Title: Pank1 (pantothenate kinase) in Rattus norvegicus

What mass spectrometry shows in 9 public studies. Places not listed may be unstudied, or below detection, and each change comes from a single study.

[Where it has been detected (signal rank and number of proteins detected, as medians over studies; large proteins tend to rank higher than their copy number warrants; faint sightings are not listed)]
* liver: no. 2200 of 3500 (1 study)
* neurointermediate lobe of pituitary: no. 4200 of 7800 (1 study)
* kidney tubules: no. 3800 of 5900 (1 study)
* kidney: no. 4600 of 7600 (2 studies, 3900 to 5200)
* frontal cortex: no. 4500 of 6700 (1 study)
* INS-1E cells: no. 5900 of 10000 (1 study)

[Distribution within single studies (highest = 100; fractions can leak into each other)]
* fractions of INS-1E cells: cytoplasm 100, whole 40, membranes 19, nucleus 4

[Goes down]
* thapsigargin 200 nM (16 h) vs untreated — rat INS-1E insulinoma cells — 1.5× (n=2)
* thapsigargin 200 nM (24 h) vs untreated — rat INS-1E insulinoma cells — 1.6× (n=2)
* Tbx18 transduction vs GFP transduction — neonatal rat ventricular myocytes in culture — 1.3× (n=5)

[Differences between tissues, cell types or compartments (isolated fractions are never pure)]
* cytoplasm vs total lysate — Rattus norvegicus INS-1E cells — 1.9× higher (n=3)